== Rattus norvegicus Tlk2 Tousled-like kinase 2 ==

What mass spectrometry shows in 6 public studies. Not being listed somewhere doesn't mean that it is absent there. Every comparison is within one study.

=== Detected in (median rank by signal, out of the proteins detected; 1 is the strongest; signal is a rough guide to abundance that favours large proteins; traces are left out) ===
- cultured neuronal cells [rank 3000 of 6300 (1 study)]
- spermatocytes [rank 2500 of 4300 (1 study)]
- spermatids [rank 2600 of 4200 (1 study)]
- heart primordium [rank 4000 of 7200 (1 study)]
- primitive heart tube [rank 4700 of 7100 (1 study)]
- INS-1E cells [rank 6800 of 10000 (1 study)]

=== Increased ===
- 3 days of differentiation vs undifferentiated myoblasts, in membrane-enriched fraction of rat L6 myoblast cell line differentiated into myotubes: 1.5× (n=3)

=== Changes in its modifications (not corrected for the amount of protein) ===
- S115 phosphorylation (F1LPP2): aripiprazole vs untreated, in differentiated rat L6 myotubes: quantified only in aripiprazole (n=4)
- S115 phosphorylation (F1LPP2): hyperosmotic stress vs untreated, in differentiated rat L6 myotubes: 5.5× higher (n=3)
- S117 phosphorylation (F1LPP2): hyperosmotic stress vs untreated, in differentiated rat L6 myotubes: 13× higher (n=3)
- S99 phosphorylation (F1LPP2): hyperosmotic stress vs untreated, in differentiated rat L6 myotubes: 5.7× higher (n=3)